Arabidopsis thaliana At3g03610, ELMO/CED-12 family protein

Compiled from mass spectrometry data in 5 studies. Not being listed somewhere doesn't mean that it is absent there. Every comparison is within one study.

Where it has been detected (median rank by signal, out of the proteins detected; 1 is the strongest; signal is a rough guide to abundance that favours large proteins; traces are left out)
- seed — no. 4300 of 7800 (1 study)
- seedling — no. 4000 of 6100 (1 study)

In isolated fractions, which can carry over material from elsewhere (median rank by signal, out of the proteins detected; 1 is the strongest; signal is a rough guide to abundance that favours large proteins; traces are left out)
- cultured cells, clathrin-coated vesicles — no. 480 of 3400 (1 study)

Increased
- seeds of Arabidopsis thaliana accession Cvi-0 vs seeds of Arabidopsis thaliana accession Col-0 | Cvi-0 vs Col-0, imbibed seeds, monosomal fraction | 4.5x (n=3)
- seeds of Arabidopsis thaliana accession Cvi-0 vs seeds of Arabidopsis thaliana accession Col-0 | Cvi-0 vs Col-0, imbibed seeds, polysomal fraction | 5.4x (n=3)
- Arabidopsis thaliana plants | nitrogen starvation vs control with nitrogen, in atg5 knockout | 2.5x (n=4)
- Arabidopsis thaliana plants | nitrogen starvation vs control with nitrogen, in atg8 nine-gene mutant | 1.6x (n=4)

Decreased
- seeds of Arabidopsis thaliana accession Col-0 | imbibed (48 h) vs freshly harvested seeds, polysomal fraction | 6.6x (n=3)